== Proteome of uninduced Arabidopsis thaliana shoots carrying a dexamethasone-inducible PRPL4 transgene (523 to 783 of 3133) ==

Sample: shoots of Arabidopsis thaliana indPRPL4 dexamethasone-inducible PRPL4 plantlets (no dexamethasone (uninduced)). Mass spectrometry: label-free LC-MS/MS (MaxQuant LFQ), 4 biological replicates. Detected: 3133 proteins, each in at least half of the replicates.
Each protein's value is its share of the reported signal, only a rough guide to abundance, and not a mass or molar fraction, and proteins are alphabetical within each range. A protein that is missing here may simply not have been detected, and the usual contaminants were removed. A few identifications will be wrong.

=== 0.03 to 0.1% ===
APX3 (L-ascorbate peroxidase 3) [Q42564]; GPX1 (Phospholipid hydroperoxide glutathione peroxidase 1, chloroplastic) [P52032]; JAL35 (Jacalin-related lectin 35) [O04309]; PGD1 (6-phosphogluconate dehydrogenase, decarboxylating 1, chloroplastic) [Q9SH69]; PPL1 (PsbP-like protein 1, chloroplastic) [P82538]; RD21A (Cysteine proteinase RD21A) [P43297]; TRXM2 (Thioredoxin M2, chloroplastic) [Q9SEU8].

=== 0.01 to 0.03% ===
accD (Acetyl-coenzyme A carboxylase carboxyl transferase subunit beta, chloroplastic) [P56765]; ACLA-3 (ATP-citrate synthase alpha chain protein 3) [O80526]; ACO2 (Aconitate hydratase 2, mitochondrial) [Q94A28]; ACP4 (Acyl carrier protein 4, chloroplastic) [Q9SW21]; ADF3 (Actin-depolymerizing factor 3) [Q9ZSK4]; AER (NADPH-dependent oxidoreductase 2-alkenal reductase) [Q39172]; AHA11 (ATPase 11, plasma membrane-type) [Q9LV11]; AHA2 (ATPase 2, plasma membrane-type) [P19456]; ALDH2B4 (Aldehyde dehydrogenase family 2 member B4, mitochondrial) [Q9SU63]; ALDH2C4 (Aldehyde dehydrogenase family 2 member C4) [Q56YU0]; ALS (Acetolactate synthase, chloroplastic) [P17597]; AMY3 (Alpha-amylase 3, chloroplastic) [Q94A41]; AOC2 (Allene oxide cyclase 2, chloroplastic) [Q9LS02]; ASN2 (Asparagine synthetase [glutamine-hydrolyzing] 2) [Q9LV77]; ASP2 (Aspartate aminotransferase, cytoplasmic isozyme 1) [P46645]; At1g04170 (eukaryotic translation initiation factor 2 gamma subunit) [AT1G04170]; At1g04420 (NAD(P)-linked oxidoreductase superfamily protein) [AT1G04420]; AT1G15140.1 (FAD/NAD(P)-binding oxidoreductase); At1g23190 (Probable phosphoglucomutase, cytoplasmic 1) [O49299]; At1g24360 (3-oxoacyl-[acyl-carrier-protein] reductase, chloroplastic) [P33207]; At1g29660 (GDSL esterase/lipase At1g29660) [Q9C7N5]; At1g30630 (Coatomer subunit epsilon-1) [Q9SA78]; At1g33590 (Leucine-rich repeat (LRR) family protein) [AT1G33590]; At1g52360 (Coatomer subunit beta'-2) [Q9C827]; At1g67280 (Probable lactoylglutathione lyase, chloroplastic) [Q8W593]; At1g74260 (Probable phosphoribosylformylglycinamidine synthase, chloroplastic/mitochondrial) [Q9M8D3]; At1g78850/At1g78860 (EP1-like glycoprotein 3) [Q9ZVA4]; AT1G78915 (Tetratricopeptide repeat (TPR)-like superfamily protein); At2g21870 (Probable ATP synthase 24 kDa subunit, mitochondrial) [Q9SJ12]; At2g27680 (NAD(P)-linked oxidoreductase superfamily protein) [AT2G27680].
AT2G30200.1 (catalytics); At2g42690 (Phospholipase A1-IIdelta) [Q9SJI7]; AT3G02200 (Proteasome component (PCI) domain protein); At3g02730 (Thioredoxin F1, chloroplastic) [Q9XFH8]; At3g08740 (elongation factor P (EF-P) family protein) [AT3G08740]; At3g11710 (Lysine--tRNA ligase, cytoplasmic) [Q9ZPI1]; At3g13930 (Dihydrolipoyllysine-residue acetyltransferase component 2 of pyruvate dehydrogenase complex, mitochondrial) [Q8RWN9]; At3g20820 (Leucine-rich repeat (LRR) family protein) [AT3G20820]; AT3G23600 (alpha/beta-Hydrolases superfamily protein); At3g24170 (Glutathione reductase, cytosolic) [P48641]; At3g52300 (ATP synthase subunit d, mitochondrial) [Q9FT52]; At3g58140 (Phenylalanine--tRNA ligase, chloroplastic/mitochondrial) [Q94K73]; At3g61260 (Uncharacterized protein At3g61260) [Q9M2D8]; At3g62530 (ARM repeat superfamily protein) [AT3G62530]; At4g18440 (L-Aspartase-like family protein) [AT4G18440]; At4g22670 (FAM10 family protein At4g22670) [Q93YR3]; At4g24830 (Argininosuccinate synthase, chloroplastic) [Q9SZX3]; At4g27700 (Rhodanese-like domain-containing protein 14, chloroplastic) [Q94A65]; AT4G38220 (Peptidase M20/M25/M40 family protein); At5g05010 (Coatomer subunit delta) [Q93Y22]; At5g07030 (Eukaryotic aspartyl protease family protein) [AT5G07030]; AT5G11720.1 (Glycosyl hydrolases family 31 protein); At5g13450 (ATP synthase subunit O, mitochondrial) [Q96251]; At5g14910 (Heavy metal transport/detoxification superfamily protein) [AT5G14910]; AT5G17710.1 (Co-chaperone GrpE family protein); ATPC (ATP synthase subunit gamma, mitochondrial) [Q96250]; ATS1 (Glycerol-3-phosphate acyltransferase, chloroplastic) [Q43307]; AVPL1 (Pyrophosphate-energized membrane proton pump 2) [Q56ZN6]; BAM3 (Beta-amylase 3, chloroplastic) [O23553]; BCAT3 (Branched-chain-amino-acid aminotransferase 3, chloroplastic) [Q9M401].
BFRUCT4 (Acid beta-fructofuranosidase 4, vacuolar) [Q39041]; BOU (Mitochondrial carnitine/acylcarnitine carrier-like protein) [Q93XM7]; BTF3 (Basic transcription factor 3) [Q9SMW7]; BTR1 (Protein BTR1) [Q9LZ82]; CAD4 (Cinnamyl alcohol dehydrogenase 4) [P48523]; CCaP1 (Cytosolic calcium-binding protein 1) [Q9SXE9]; CCOAOMT1 (Caffeoyl-CoA O-methyltransferase 1) [O49499]; CCT1 (T-complex protein 1 subunit alpha) [P28769]; CCT2 (T-complex protein 1 subunit beta) [Q940P8]; CCT4 (T-complex protein 1 subunit delta) [Q9LV21]; CCT5 (T-complex protein 1 subunit epsilon) [O04450]; CCT6A (T-complex protein 1 subunit zeta 1) [Q9M888]; CCT7 (T-complex protein 1 subunit eta) [Q9SF16]; CDSP32 (Thioredoxin-like protein CDSP32, chloroplastic) [Q9SGS4]; CHLD (Magnesium-chelatase subunit ChlD, chloroplastic) [Q9SJE1]; clpP1 (Chloroplastic ATP-dependent Clp protease proteolytic subunit 1) [P56772]; CLPP3 (ATP-dependent Clp protease proteolytic subunit 3, chloroplastic) [Q9SXJ6]; CLPP5 (ATP-dependent Clp protease proteolytic subunit 5, chloroplastic) [Q9S834]; CLPT1 (ATP-dependent Clp protease ATP-binding subunit CLPT1, chloroplastic) [Q93WL3]; CP12-1 (Calvin cycle protein CP12-1, chloroplastic) [O22914]; CP29A (29 kDa ribonucleoprotein, chloroplastic) [Q43349]; CP33 (RNA-binding protein CP33, chloroplastic) [Q39061]; CPK3 (Calcium-dependent protein kinase 3) [Q42479]; CPN10 (10 kDa chaperonin, mitochondrial) [P34893]; CPN60B2 (Chaperonin 60 subunit beta 2, chloroplastic) [Q9LJE4]; CRT2 (Calreticulin-2) [Q38858]; CSD1 (Superoxide dismutase [Cu-Zn] 1) [P24704]; CSD2 (Superoxide dismutase [Cu-Zn] 2, chloroplastic) [O78310]; CSY4 (Citrate synthase 4, mitochondrial) [P20115]; CYP19-1 (Peptidyl-prolyl cis-trans isomerase CYP19-1) [Q38900].
CYP73A5 (Trans-cinnamate 4-monooxygenase) [P92994]; CYTB5-E (Cytochrome b5 isoform E) [Q42342]; DBP (Remorin) [O80837]; DHS2 (Phospho-2-dehydro-3-deoxyheptonate aldolase 2, chloroplastic) [Q00218]; DRP1A (Phragmoplastin DRP1A) [P42697]; E1 ALPHA (Pyruvate dehydrogenase E1 component subunit alpha-1, mitochondrial) [P52901]; EIF(ISO)4G1 (Eukaryotic translation initiation factor isoform 4G-1) [Q93ZT6]; EMB1467 (NADH dehydrogenase [ubiquinone] iron-sulfur protein 1, mitochondrial) [Q9FGI6]; EMB3003 (Dihydrolipoyllysine-residue acetyltransferase component 5 of pyruvate dehydrogenase complex, chloroplastic) [Q9C8P0]; ENODL2 (Early nodulin-like protein 2) [Q9T076]; ERD14 (Dehydrin ERD14) [P42763]; FBA6 (Fructose-bisphosphate aldolase 6, cytosolic) [Q9SJQ9]; FER4 (Ferritin-4, chloroplastic) [Q9S756]; FIB1/FIB2 (rRNA 2'-O-methyltransferase fibrillarin 1) [Q9FEF8]; FLA13 (Fasciclin-like arabinogalactan protein 13) [Q9FFH6]; FLA2 (Fasciclin-like arabinogalactan protein 2) [Q9SU13]; FQR1 (NAD(P)H dehydrogenase (quinone) FQR1) [Q9LSQ5]; FUM1 (Fumarate hydratase 1, mitochondrial) [P93033]; GAMMACA2 (Gamma carbonic anhydrase 2, mitochondrial) [Q9C6B3]; GASA1 (Gibberellin-regulated protein 1) [P46689]; GRF4 (14-3-3-like protein GF14 phi) [P46077]; GRF8 (14-3-3-like protein G-BOX factor 14 kappa) [P48348]; GSA1 (Glutamate-1-semialdehyde 2,1-aminomutase 1, chloroplastic) [P42799]; GSL-OH (Probable 2-oxoacid dependent dioxygenase) [Q9SKK4]; GSTU5 (Glutathione S-transferase U5) [P46421]; GWD1 (Alpha-glucan water dikinase 1, chloroplastic) [Q9SAC6]; HEME1 (Uroporphyrinogen decarboxylase 1, chloroplastic) [Q93ZB6]; HIR3 (Hypersensitive-induced response protein 3) [Q9SRH6]; IMDH1 (3-isopropylmalate dehydrogenase 1, chloroplastic) [Q9FMT1]; IPMS1 (2-isopropylmalate synthase 1, chloroplastic) [Q9LPR4].
ISPH (4-hydroxy-3-methylbut-2-enyl diphosphate reductase, chloroplastic) [Q94B35]; JAL34 (Jacalin-related lectin 34) [O04310]; KDSA1 (2-dehydro-3-deoxyphosphooctonate aldolase 1) [Q9AV97]; KPNB1 (Importin subunit beta-1) [Q9FJD4]; LIL3.2 (Light-harvesting complex-like protein 3 isotype 2, chloroplastic) [Q6NKS4]; LYSA2 (Diaminopimelate decarboxylase 2, chloroplastic) [Q94A94]; MBD10 (Methyl-CpG-binding domain-containing protein 10) [Q9XI36]; MFP1 (MAR-binding filament-like protein 1) [Q9LW85]; MLP423 (MLP-like protein 423) [Q93VR4]; MLP43 (MLP-like protein 43) [Q9SSK5]; MPH1 (Protein MAINTENANCE OF PSII UNDER HIGH LIGHT 1) [Q9FL44]; MSR4 (Peptide methionine sulfoxide reductase A4, chloroplastic) [P54150]; MTHFR2 (Methylenetetrahydrofolate reductase (NADH) 2) [O80585]; NAA15 (N-terminal acetyltransferase A complex auxiliary subunit NAA15) [Q8VZM1]; NAI2 (TSA1-like protein) [Q9LSB4]; NCL (Sodium/calcium exchanger NCL) [Q8L636]; ndhH (NAD(P)H-quinone oxidoreductase subunit H, chloroplastic) [P56753]; NDPK2 (Nucleoside diphosphate kinase II, chloroplastic) [O64903]; OEP161 (Outer envelope pore protein 16-1, chloroplastic) [Q9ZV24]; P23-1 (Co-chaperone protein p23-1) [Q8L7U4]; PAA1 (Proteasome subunit alpha type-6-A) [O81146]; PAB2 (Polyadenylate-binding protein 2) [P42731]; PAB8 (Polyadenylate-binding protein 8) [Q9FXA2]; PAC1 (Proteasome subunit alpha type-4-A) [O81148]; PAD1 (Proteasome subunit alpha type-7-A) [P30186]; PAE1 (Proteasome subunit alpha type-5-A) [O81149]; PAE7 (Pectin acetylesterase 7) [Q940J8]; PAF1 (Proteasome subunit alpha type-1-A) [P34066]; PAP13 (Probable plastid-lipid-associated protein 13, chloroplastic) [Q8S9M1]; PAP26 (Bifunctional purple acid phosphatase 26) [Q949Y3].
PAP3 (Probable plastid-lipid-associated protein 3, chloroplastic) [O82291]; PAP8 (Probable plastid-lipid-associated protein 8, chloroplastic) [Q941D3]; PATL4 (Patellin-4) [Q94C59]; PCMP-E38 (Pentatricopeptide repeat-containing protein At5g66500, mitochondrial) [Q9FJY9]; PDH2 (Pyruvate dehydrogenase E1 component subunit beta-1, mitochondrial) [Q38799]; PDIL1-2 (Protein disulfide isomerase-like 1-2) [Q9SRG3]; PDIL1-4 (Protein disulfide isomerase-like 1-4) [Q9FF55]; PFP-ALPHA1 (Pyrophosphate--fructose 6-phosphate 1-phosphotransferase subunit alpha 1) [Q9SYP2]; PGD2 (6-phosphogluconate dehydrogenase, decarboxylating 2) [Q9FWA3]; PGDH2 (D-3-phosphoglycerate dehydrogenase 2, chloroplastic) [O04130]; PGI1 (Glucose-6-phosphate isomerase 1, chloroplastic) [Q8H103]; PGM2 (Probable 2,3-bisphosphoglycerate-independent phosphoglycerate mutase 2) [Q9M9K1]; PGRL1A (PGR5-like protein 1A, chloroplastic) [Q8H112]; PHB3 (Prohibitin-3, mitochondrial) [O04331]; PHOT1 (Phototropin-1) [O48963]; PIP1-5 (Probable aquaporin PIP1-5) [Q8LAA6]; PIP2-7 (Aquaporin PIP2-7) [P93004]; PKP1 (Plastidial pyruvate kinase 1, chloroplastic) [Q9LIK0]; PNP1 (Polyribonucleotide nucleotidyltransferase 1, chloroplastic) [Q8GZQ3]; PNSB1 (Photosynthetic NDH subunit of subcomplex B 1, chloroplastic) [Q9S9N6]; POP2 (Gamma-aminobutyrate transaminase POP2, mitochondrial) [Q94CE5]; PP2AA1 (Serine/threonine-protein phosphatase 2A 65 kDa regulatory subunit A alpha isoform) [Q38845]; PSAE2 (Photosystem I reaction center subunit IV B, chloroplastic) [Q9S714]; PYRE-F (Uridine 5'-monophosphate synthase) [Q42586]; RABB1C (Ras-related protein RABB1c) [P92963]; RABH1B (Ras-related protein RABH1b) [O80501]; RACK1B (Small ribosomal subunit protein RACK1y) [Q9C4Z6]; RAF1.1 (Rubisco accumulation factor 1.1, chloroplastic) [Q9LKR8]; RANBP1A (Ran-binding protein 1 homolog a) [Q9LMK7]; RBG8 (Glycine-rich RNA-binding protein 8) [Q03251].
REC2 (Protein REDUCED CHLOROPLAST COVERAGE 2) [F4JKH6]; RGP1 (UDP-arabinopyranose mutase 1) [Q9SRT9]; RPL10 (Large ribosomal subunit protein uL10c) [Q9FY50]; RPL10AA (Large ribosomal subunit protein uL1z) [Q8VZB9]; RPL13AA (Large ribosomal subunit protein uL13z) [Q9SFU1]; RPL17 (Large ribosomal subunit protein bL17c) [Q9M385]; rpl22 (Large ribosomal subunit protein uL22c) [P56795]; RPL24B (Large ribosomal subunit protein eL24y) [P38666]; RPL27C (Large ribosomal subunit protein eL27x) [P51419]; RPL29 (Large ribosomal subunit protein uL29c) [Q9FJP3]; RPL31C/RPL31B/RPL31A (Large ribosomal subunit protein eL31x) [P51420]; RPL36C (Large ribosomal subunit protein eL36x) [Q9LZ57]; RPL37AC/RPL37AB (Large ribosomal subunit protein eL43y) [Q8RXU5]; RPL38A (Large ribosomal subunit protein eL38z/eL38y) [O22860]; RPN2 (Dolichyl-diphosphooligosaccharide--protein glycosyltransferase subunit 2) [Q93Z16]; RPN2A (26S proteasome non-ATPase regulatory subunit 1 homolog A) [O48844]; RPN5A (26S proteasome non-ATPase regulatory subunit 12 homolog A) [Q9FIB6]; RPN6 (26S proteasome non-ATPase regulatory subunit 11 homolog) [Q9LP45]; RPP1A (Large ribosomal subunit protein P1w) [Q8LCW9]; RPS12A (Small ribosomal subunit protein eS12z) [Q9S9P1]; rps15 (Small ribosomal subunit protein uS15c) [P56805]; RPS16-1 (Small ribosomal subunit protein bS16cy) [O65686]; RPS19A (Small ribosomal subunit protein eS19z) [Q9SGA6]; RPS23B/RPS23A (Small ribosomal subunit protein uS12y) [P49201]; RPS27A/RPS27B (Small ribosomal subunit protein eS27z) [O64650]; RPS3A (Small ribosomal subunit protein uS3z) [Q9SIP7]; RPS5B (Small ribosomal subunit protein uS7y) [P51427]; RPS6A (Small ribosomal subunit protein eS6z) [O48549]; RPS7A (Small ribosomal subunit protein eS7z) [Q9C514]; RPS7B (Small ribosomal subunit protein eS7y) [Q9M885].
RPT1A (26S proteasome regulatory subunit 7 homolog A) [Q9SSB5]; RPT2A/RPT2B (26S proteasome regulatory subunit 4 homolog A) [Q9SZD4]; RPT3 (26S proteasome regulatory subunit 6B homolog) [Q9SEI4]; RPT4B (26S proteasome regulatory subunit S10B homolog B) [Q9MAK9]; RPT5A (26S proteasome regulatory subunit 6A homolog A) [Q9SEI2]; RPT6A/RPT6B (26S proteasome regulatory subunit 8 homolog A) [Q9C5U3]; RRF (Ribosome-recycling factor, chloroplastic) [Q9M1X0]; SBP1 (Selenium-binding protein 1) [O23264]; SBT1.4 (Subtilisin-like protease SBT1.4) [Q9LVJ1]; SCPL35 (Serine carboxypeptidase-like 35) [Q9LEY1]; SDH (Sorbitol dehydrogenase) [Q9FJ95]; SEC31B (Protein transport protein SEC31 homolog B) [Q8L611]; SECA1 (Protein translocase subunit SECA1, chloroplastic) [Q9SYI0]; SFGH (S-formylglutathione hydrolase) [Q8LAS8]; SKU5 (Monocopper oxidase-like protein SKU5) [Q9SU40]; SOQ1 (Protein SUPPRESSOR OF QUENCHING 1, chloroplastic) [Q8VZ10]; SPDSYN1 (Spermidine synthase 1) [Q9ZUB3]; SS1 (Starch synthase 1, chloroplastic/amyloplastic) [Q9FNF2]; SUR1 (S-alkyl-thiohydroximate lyase SUR1) [Q9SIV0]; SVR3 (Putative elongation factor TypA-like SVR3, chloroplastic) [F4K410]; SYT1 (Synaptotagmin-1) [Q9SKR2]; THIC (Phosphomethylpyrimidine synthase, chloroplastic) [O82392]; THRRS (Threonine--tRNA ligase, mitochondrial 1) [O04630]; TIC55 (Protein TIC 55, chloroplastic) [Q9SK50]; TIF3B1 (Eukaryotic translation initiation factor 3 subunit B) [Q9C5Z1]; TIF3C1 (Eukaryotic translation initiation factor 3 subunit C) [O49160]; TIF3F1 (Eukaryotic translation initiation factor 3 subunit F) [O04202]; TIF3I1 (Eukaryotic translation initiation factor 3 subunit I) [Q38884]; TMN9 (Transmembrane 9 superfamily member 9) [Q9C5N2]; TPP2 (Tripeptidyl-peptidase 2) [F4JVN6].
TSN2 (Ribonuclease TUDOR 2) [Q9FLT0]; TUBB4 (Tubulin beta-4 chain) [P24636]; TUBB5 (Tubulin beta-5 chain) [P29513]; TWN2 (Valine--tRNA ligase, mitochondrial 1) [P93736]; UXS3 (UDP-glucuronic acid decarboxylase 3) [Q9FIE8]; VDAC2 (Mitochondrial outer membrane protein porin 2) [Q9FJX3]; VHA-D (V-type proton ATPase subunit D) [Q9XGM1]; VHA-d2 (V-type proton ATPase subunit d2) [Q9LHA4]; VIPP1 (Membrane-associated protein VIPP1, chloroplastic) [O80796]; VLN2 (Villin-2) [O81644]; WIN1 (Acetylornithine aminotransferase, chloroplastic/mitochondrial) [Q9M8M7]; XTH7 (Probable xyloglucan endotransglucosylase/hydrolase protein 7) [Q8LER3]; XYLA (Xylose isomerase) [Q9FKK7]; YCF54 (Protein YCF54, chloroplastic) [Q9LVM3].